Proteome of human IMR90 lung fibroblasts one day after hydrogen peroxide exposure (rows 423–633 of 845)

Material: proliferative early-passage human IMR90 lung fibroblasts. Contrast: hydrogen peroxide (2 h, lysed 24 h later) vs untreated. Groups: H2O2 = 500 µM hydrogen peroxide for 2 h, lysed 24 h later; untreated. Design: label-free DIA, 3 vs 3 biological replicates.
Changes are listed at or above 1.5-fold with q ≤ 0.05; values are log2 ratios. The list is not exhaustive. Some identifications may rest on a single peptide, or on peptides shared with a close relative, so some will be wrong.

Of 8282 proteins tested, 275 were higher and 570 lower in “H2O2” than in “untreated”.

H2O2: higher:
  SARS1 – Serine--tRNA ligase, cytoplasmic [+0.7, 3/3 agree]
  PACC1 – Proton-activated chloride channel [+0.7, 3/3 agree]
  IER3IP1 – Immediate early response 3-interacting protein 1 [+0.7, 3/3 agree]
  OCIAD2 – OCIA domain-containing protein 2 [+0.7, 3/3 agree]
  SRPX – Sushi repeat-containing protein SRPX [+0.7, 3/3 agree]
  CPB2 – Carboxypeptidase B2 [+0.7, 3/3 agree]
  B3GALNT1 – UDP-GalNAc:beta-1,3-N-acetylgalactosaminyltransferase 1 [+0.7, 3/3 agree]
  TRAPPC2L – Trafficking protein particle complex subunit 2-like protein [+0.7, 3/3 agree]
  BET1 – BET1 homolog [+0.7, 3/3 agree]
  DERL1 – Derlin-1 [+0.7, 3/3 agree]
  ANKRD44 – Serine/threonine-protein phosphatase 6 regulatory ankyrin repeat subunit B [+0.7, 3/3 agree]
  PLEKHJ1 – Pleckstrin homology domain-containing family J member 1 [+0.7, 3/3 agree]
  YOD1 – Ubiquitin thioesterase OTU1 [+0.7, 3/3 agree]
  COL7A1 – Collagen alpha-1(VII) chain [+0.7, 3/3 agree]
  CLDN1 – Claudin-1 [+0.7, 3/3 agree]
  ARID3A – AT-rich interactive domain-containing protein 3A [+0.7, 3/3 agree]
  C2orf76 – UPF0538 protein C2orf76 [+0.7, 3/3 agree]
  CNIH4 – Protein cornichon homolog 4 [+0.7, 3/3 agree]
  ITPR3 – Inositol 1,4,5-trisphosphate-gated calcium channel ITPR3 [+0.7, 3/3 agree]
  RUSC2 – AP-4 complex accessory subunit RUSC2 [+0.7, 3/3 agree]
  WDR25 – WD repeat-containing protein 25 [+0.7, 3/3 agree]
  EEF1E1 – Eukaryotic translation elongation factor 1 epsilon-1 [+0.7, 3/3 agree]
  RNF170 – E3 ubiquitin-protein ligase RNF170 [+0.7, 3/3 agree]
  AGTRAP – Type-1 angiotensin II receptor-associated protein [+0.7, 3/3 agree]
  B4GAT1 – Beta-1,4-glucuronyltransferase 1 [+0.7, 3/3 agree]
  OAF – Out at first protein homolog [+0.7, 3/3 agree]
  CBS – Cystathionine beta-synthase [+0.7, 3/3 agree]
  OPA3 – Optic atrophy 3 protein [+0.7, 3/3 agree]
  BMAL1 – Basic helix-loop-helix ARNT-like protein 1 [+0.6, 3/3 agree]
  TPBG – Trophoblast glycoprotein [+0.6, 3/3 agree]
  RIOK3 – Serine/threonine-protein kinase RIO3 [+0.6, 3/3 agree]
  GPBP1L1 – Vasculin-like protein 1 [+0.6, 3/3 agree]
  SSR3 – Translocon-associated protein subunit gamma [+0.6, 3/3 agree]
  STOM – Stomatin [+0.6, 3/3 agree]
  BAK1 – Bcl-2 homologous antagonist/killer [+0.6, 3/3 agree]
  POLR2F – DNA-directed RNA polymerases I, II, and III subunit RPABC2 [+0.6, 3/3 agree]
  POLR2H – DNA-directed RNA polymerases I, II, and III subunit RPABC3 [+0.6, 3/3 agree]
  TIMM13 – Mitochondrial import inner membrane translocase subunit Tim13 [+0.6, 3/3 agree]
  TIGAR – Fructose-2,6-bisphosphatase TIGAR [+0.6, 3/3 agree]
  FTL – Ferritin light chain [+0.6, 3/3 agree]
  MTFP1 – Mitochondrial fission process protein 1 [+0.6, 3/3 agree]
  RNASEL – 2-5A-dependent ribonuclease [+0.6, 3/3 agree]
  WWTR1 – WW domain-containing transcription regulator protein 1 [+0.6, 3/3 agree]
  ADAMTS18 – A disintegrin and metalloproteinase with thrombospondin motifs 18 [+0.6, 3/3 agree]
  PODXL – Podocalyxin [+0.6, 3/3 agree]
  SLC1A5 – Neutral amino acid transporter B(0) [+0.6, 3/3 agree]
  PTMS – Parathymosin [+0.6, 3/3 agree]
  LAMTOR2 – Ragulator complex protein LAMTOR2 [+0.6, 3/3 agree]
  CNEP1R1 – Nuclear envelope phosphatase-regulatory subunit 1 [+0.6, 3/3 agree]
  ALDOB – Fructose-bisphosphate aldolase B [+0.6, 3/3 agree]
  PLA2G4A – Cytosolic phospholipase A2 [+0.6, 3/3 agree]
  DOCK4 – Dedicator of cytokinesis protein 4 [+0.6, 3/3 agree]
  PGPEP1 – Pyroglutamyl-peptidase 1 [+0.6, 3/3 agree]
  ARL6 – ADP-ribosylation factor-like protein 6 [+0.6, 3/3 agree]
  RAB5A – Ras-related protein Rab-5A [+0.6, 3/3 agree]
  C9orf72 – Guanine nucleotide exchange factor C9orf72 [+0.6, 3/3 agree]
  HSPB8 – Heat shock protein beta-8 [+0.6, 3/3 agree]
  SLC9A7 – Sodium/hydrogen exchanger 7 [+0.6, 3/3 agree]
  CDIPT – CDP-diacylglycerol--inositol 3-phosphatidyltransferase [+0.6, 3/3 agree]
  NIBAN1 – Protein Niban 1 [+0.6, 3/3 agree]
  SMAGP – Small cell adhesion glycoprotein [+0.6, 3/3 agree]
  ITPRID2 – Protein ITPRID2 [+0.6, 3/3 agree]
  AP2S1 – AP-2 complex subunit sigma [+0.6, 3/3 agree]
  TXNDC17 – Thioredoxin domain-containing protein 17 [+0.6, 3/3 agree]
  ATP6AP2 – Renin receptor [+0.6, 3/3 agree]
  MID1IP1 – Mid1-interacting protein 1 [+0.6, 3/3 agree]
  MMP14 – Matrix metalloproteinase-14 [+0.6, 3/3 agree]
  IRF2BPL – Probable E3 ubiquitin-protein ligase IRF2BPL [+0.6, 3/3 agree]
  GPNMB – Transmembrane glycoprotein NMB [+0.6, 3/3 agree]
  KCTD12 – BTB/POZ domain-containing protein KCTD12 [+0.6, 3/3 agree]
  CTSB – Cathepsin B [+0.6, 3/3 agree]
  CMBL – Carboxymethylenebutenolidase homolog [+0.6, 3/3 agree]
  AKR1C2 – Aldo-keto reductase family 1 member C2 [+0.6, 3/3 agree]
  TMEM33 – Transmembrane protein 33 [+0.6, 3/3 agree]
  ALDH1A3 – Retinaldehyde dehydrogenase 3 [+0.6, 3/3 agree]
  OGN – Mimecan [+0.6, 3/3 agree]
  TBX3 – T-box transcription factor TBX3 [+0.6, 3/3 agree]
  GARS1 – Glycine--tRNA ligase [+0.6, 3/3 agree]
  INA – Alpha-internexin [+0.6, 3/3 agree]
  FGF2 – Fibroblast growth factor 2 [+0.6, 3/3 agree]
  TMEM35A – Novel acetylcholine receptor chaperone [+0.6, 3/3 agree]
  HMGA1 – High mobility group protein HMG-I/HMG-Y [+0.6, 3/3 agree]
  PARD6G – Partitioning defective 6 homolog gamma [+0.6, 3/3 agree]
  REEP5 – Receptor expression-enhancing protein 5 [+0.6, 3/3 agree]
  RAP2B – Ras-related protein Rap-2b [+0.6, 3/3 agree]
  PDCD4 – Programmed cell death protein 4 [+0.6, 3/3 agree]
  ADGRG1 – Adhesion G-protein coupled receptor G1 [+0.6, 3/3 agree]
  UBE2F – NEDD8-conjugating enzyme UBE2F [+0.6, 2/2 agree]
  C18orf32 – UPF0729 protein C18orf32 [+0.6, 3/3 agree]
  ELL – RNA polymerase II elongation factor ELL [+0.6, 3/3 agree]
  HERPUD1 – Homocysteine-responsive endoplasmic reticulum-resident ubiquitin-like domain member 1 protein [+0.6, 3/3 agree]
  HK2 – Hexokinase-2 [+0.6, 3/3 agree]
  AMPD3 – AMP deaminase 3 [+0.6, 3/3 agree]
  SLC35F6 – Solute carrier family 35 member F6 [+0.6, 3/3 agree]
  PSMB6 – Proteasome subunit beta type-6 [+0.6, 3/3 agree]
  PPP2CB – Serine/threonine-protein phosphatase 2A catalytic subunit beta isoform [+0.6, 3/3 agree]
  PSMG3 – Proteasome assembly chaperone 3 [+0.6, 3/3 agree]
  B3GNT2 – N-acetyllactosaminide beta-1,3-N-acetylglucosaminyltransferase 2 [+0.6, 3/3 agree]
  TIMM8B – Mitochondrial import inner membrane translocase subunit Tim8 B [+0.6, 3/3 agree]
  CYTH2 – Cytohesin-2 [+0.6, 3/3 agree]

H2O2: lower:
  ACAD10 – Acyl-CoA dehydrogenase family member 10 [-1.1, 2/2 agree]
  POC5 – Centrosomal protein POC5 [-1.0, 3/3 agree]
  SCD – Stearoyl-CoA desaturase [-1.0, 3/3 agree]
  COL5A1 – Collagen alpha-1(V) chain [-1.0, 3/3 agree]
  PYROXD2 – Pyridine nucleotide-disulfide oxidoreductase domain-containing protein 2 [-1.0, 2/2 agree]
  CCBE1 – Collagen and calcium-binding EGF domain-containing protein 1 [-1.0, 2/2 agree]
  MSMO1 – Methylsterol monooxygenase 1 [-1.0, 3/3 agree]
  UBE2S – Ubiquitin-conjugating enzyme E2 S [-1.0, 3/3 agree]
  MKI67 – Proliferation marker protein Ki-67 [-1.0, 3/3 agree]
  PRDM8 – PR domain zinc finger protein 8 [-1.0, 3/3 agree]
  DDX28 – Probable ATP-dependent RNA helicase DDX28 [-1.0, 3/3 agree]
  TNC – Tenascin [-1.0, 3/3 agree]
  POLD2 – DNA polymerase delta subunit 2 [-1.0, 3/3 agree]
  SPAG5 – Sperm-associated antigen 5 [-1.0, 3/3 agree]
  CENPH – Centromere protein H [-1.0, 3/3 agree]
  CRAT – Carnitine O-acetyltransferase [-1.0, 3/3 agree]
  CHAF1B – Chromatin assembly factor 1 subunit B [-1.0, 3/3 agree]
  F3 – Tissue factor [-1.0, 3/3 agree]
  EME1 – Structure-specific endonuclease subunit EME1 [-1.0, 3/3 agree]
  ATP10A – Phospholipid-transporting ATPase VA [-1.0, 3/3 agree]
  METTL15 – 12S rRNA N(4)-cytidine methyltransferase METTL15 [-1.0, 3/3 agree]
  NDE1 – Nuclear distribution protein nudE homolog 1 [-1.0, 3/3 agree]
  YARS2 – Tyrosine--tRNA ligase, mitochondrial [-1.0, 3/3 agree]
  HRH1 – Histamine H1 receptor [-1.0, 2/2 agree]
  CKS2 – Cyclin-dependent kinases regulatory subunit 2 [-1.0, 3/3 agree]
  ADAMTS1 – A disintegrin and metalloproteinase with thrombospondin motifs 1 [-1.0, 3/3 agree]
  AXL – Tyrosine-protein kinase receptor UFO [-1.0, 3/3 agree]
  MRPS33 – Small ribosomal subunit protein mS33 [-1.0, 3/3 agree]
  CASP2 – Caspase-2 [-1.0, 3/3 agree]
  SPRED1 – Sprouty-related, EVH1 domain-containing protein 1 [-1.0, 2/2 agree]
  LHFPL6 – LHFPL tetraspan subfamily member 6 protein [-1.0, 2/2 agree]
  MRPL23 – Large ribosomal subunit protein uL23m [-1.0, 3/3 agree]
  RTN4IP1 – NAD(P)H oxidoreductase RTN4IP1, mitochondrial [-1.0, 3/3 agree]
  SEMA6D – Semaphorin-6D [-1.0, 2/2 agree]
  ZNF462 – Zinc finger protein 462 [-1.0, 2/2 agree]
  FECH – Ferrochelatase, mitochondrial [-1.0, 3/3 agree]
  TACC3 – Transforming acidic coiled-coil-containing protein 3 [-1.0, 3/3 agree]
  WDHD1 – WD repeat and HMG-box DNA-binding protein 1 [-1.0, 3/3 agree]
  WDR62 – WD repeat-containing protein 62 [-1.0, 3/3 agree]
  CDC42EP3 – Cdc42 effector protein 3 [-1.0, 3/3 agree]
  CHTF8 – Chromosome transmission fidelity protein 8 homolog [-1.0, 2/2 agree]
  FZD7 – Frizzled-7 [-1.0, 3/3 agree]
  NEGR1 – Neuronal growth regulator 1 [-1.0, 2/2 agree]
  SLCO3A1 – Solute carrier organic anion transporter family member 3A1 [-1.0, 3/3 agree]
  CENPI – Centromere protein I [-1.0, 3/3 agree]
  PSMC3IP – Homologous-pairing protein 2 homolog [-0.9, 2/2 agree]
  MRPL47 – Large ribosomal subunit protein uL29m [-0.9, 3/3 agree]
  FN1 – Fibronectin [-0.9, 3/3 agree]
  COL2A1 – Collagen alpha-1(II) chain [-0.9, 3/3 agree]
  LRIG2 – Leucine-rich repeats and immunoglobulin-like domains protein 2 [-0.9, 3/3 agree]
  ZNF121 – Zinc finger protein 121 [-0.9, 3/3 agree]
  FAM111A – Serine protease FAM111A [-0.9, 3/3 agree]
  FZD2 – Frizzled-2 [-0.9, 3/3 agree]
  XPA – DNA repair protein complementing XP-A cells [-0.9, 2/2 agree]
  MIPEP – Mitochondrial intermediate peptidase [-0.9, 3/3 agree]
  EZH2 – Histone-lysine N-methyltransferase EZH2 [-0.9, 3/3 agree]
  OBI1 – ORC ubiquitin ligase 1 [-0.9, 2/2 agree]
  SLC7A2 – Cationic amino acid transporter 2 [-0.9, 3/3 agree]
  CENPL – Centromere protein L [-0.9, 3/3 agree]
  DLG3 – Disks large homolog 3 [-0.9, 3/3 agree]
  POLD1 – DNA polymerase delta catalytic subunit [-0.9, 3/3 agree]
  RHOC – Rho-related GTP-binding protein RhoC [-0.9, 3/3 agree]
  CUEDC2 – CUE domain-containing protein 2 [-0.9, 3/3 agree]
  PNPLA4 – Patatin-like phospholipase domain-containing protein 4 [-0.9, 3/3 agree]
  CCDC80 – Coiled-coil domain-containing protein 80 [-0.9, 3/3 agree]
  DCN – Decorin [-0.9, 3/3 agree]
  CHSY3 – Chondroitin sulfate synthase 3 [-0.9, 2/2 agree]
  SYNE2 – Nesprin-2 [-0.9, 3/3 agree]
  ITM2C – Integral membrane protein 2C [-0.9, 3/3 agree]
  EARS2 – Nondiscriminating glutamyl-tRNA synthetase EARS2, mitochondrial [-0.9, 3/3 agree]
  MRPL16 – Large ribosomal subunit protein uL16m [-0.9, 3/3 agree]
  TONSL – Tonsoku-like protein [-0.9, 3/3 agree]
  ADAMTS2 – A disintegrin and metalloproteinase with thrombospondin motifs 2 [-0.9, 3/3 agree]
  ETS1 – Protein C-ets-1 [-0.9, 3/3 agree]
  MAB21L2 – Protein mab-21-like 2 [-0.9, 2/2 agree]
  NCAPH2 – Condensin-2 complex subunit H2 [-0.9, 3/3 agree]
  PDCD1LG2 – Programmed cell death 1 ligand 2 [-0.9, 3/3 agree]
  MRPS5 – Small ribosomal subunit protein uS5m [-0.9, 3/3 agree]
  GTPBP10 – GTP-binding protein 10 [-0.9, 3/3 agree]
  BUB1B – Mitotic checkpoint serine/threonine-protein kinase BUB1 beta [-0.9, 3/3 agree]
  ITGA1 – Integrin alpha-1 [-0.9, 3/3 agree]
  PHLPP2 – PH domain leucine-rich repeat-containing protein phosphatase 2 [-0.9, 3/3 agree]
  FAT4 – Protocadherin Fat 4 [-0.9, 3/3 agree]
  SDC4 – Syndecan-4 [-0.9, 3/3 agree]
  DPF3 – Zinc finger protein DPF3 [-0.9, 3/3 agree]
  RTTN – Rotatin [-0.9, 3/3 agree]
  MSH6 – DNA mismatch repair protein Msh6 [-0.9, 3/3 agree]
  DHCR24 – Delta(24)-sterol reductase [-0.9, 3/3 agree]
  LRRC42 – Leucine-rich repeat-containing protein 42 [-0.9, 3/3 agree]
  CTNNAL1 – Alpha-catulin [-0.9, 3/3 agree]
  CYP51A1 – Lanosterol 14-alpha demethylase [-0.9, 3/3 agree]
  RBPMS2 – RNA-binding protein with multiple splicing 2 [-0.9, 3/3 agree]
  CPD – Carboxypeptidase D [-0.9, 3/3 agree]
  SH2D5 – SH2 domain-containing protein 5 [-0.9, 3/3 agree]
  CNNM2 – Metal transporter CNNM2 [-0.9, 3/3 agree]
  MRPL4 – Large ribosomal subunit protein uL4m [-0.9, 3/3 agree]
  F2R – Proteinase-activated receptor 1 [-0.9, 3/3 agree]
  ANO1 – Anoctamin-1 [-0.9, 3/3 agree]
  SPOP – Speckle-type POZ protein [-0.9, 3/3 agree]
  UGCG – Ceramide glucosyltransferase [-0.9, 3/3 agree]
  SCN9A – Sodium channel protein type 9 subunit alpha [-0.9, 3/3 agree]
  RB1 – Retinoblastoma-associated protein [-0.8, 3/3 agree]
  ZBTB41 – Zinc finger and BTB domain-containing protein 41 [-0.8, 3/3 agree]
  MXRA8 – Matrix remodeling-associated protein 8 [-0.8, 3/3 agree]
  ZNF689 [-0.8, 2/2 agree]
  ELOVL5 – Very long chain fatty acid elongase 5 [-0.8, 3/3 agree]
  TGFBR1 – TGF-beta receptor type-1 [-0.8, 3/3 agree]
  MRPS22 – Small ribosomal subunit protein mS22 [-0.8, 3/3 agree]
  CIP2A – Protein CIP2A [-0.8, 3/3 agree]
  MRPL17 – Large ribosomal subunit protein bL17m [-0.8, 3/3 agree]
  NLRX1 – NLR family member X1 [-0.8, 3/3 agree]